## Mus musculus Kctd14, Potassium channel tetramerisation domain containing 14 [A0A0U1RPG8]

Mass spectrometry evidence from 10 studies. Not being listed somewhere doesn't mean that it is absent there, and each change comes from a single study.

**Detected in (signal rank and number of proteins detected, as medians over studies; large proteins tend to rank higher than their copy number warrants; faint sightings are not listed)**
* orthotopic ovarian tumor: rank 390 of 930 (1 study)
* testis: rank 2400 of 7200 (3 studies, 2000 to 2600)
* pancreas: rank 3400 of 7900 (1 study)
* astrocytes: rank 3700 of 6200 (1 study)
* proximal colon: rank 3900 of 5900 (1 study)
* B cells: rank 3900 of 6000 (1 study)

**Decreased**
* primary B cells from mouse lymph nodes; activated vs naive: 4.8-fold (n=3)
* B cells purified from lymph nodes of adult C57BL/6 mice; anti-CD40 (40 h) vs naive: 5.9-fold (n=3)
* B cells purified from lymph nodes of adult C57BL/6 mice; anti-CD40 + IL-4 (40 h) vs naive: 6.5-fold (n=3)
* B cells purified from lymph nodes of adult C57BL/6 mice; anti-IgM + anti-CD40 (40 h) vs naive: quantified only in naive (n=3)
* B cells purified from lymph nodes of adult C57BL/6 mice; anti-IgM + IL-4 (40 h) vs naive: quantified only in naive (n=3)
* Lin-negative leukemia stem cells sorted from spleens of leukemic mice; Slc6a6 (TauT) knockout vs wild type: 2.5-fold (n=5)
* proximal colon of mice; treated vs untreated: 1.5-fold (n=8)
* spleen of C57BL/6J mice; 4 weeks vs 1 week of age: 2.1-fold (n=10)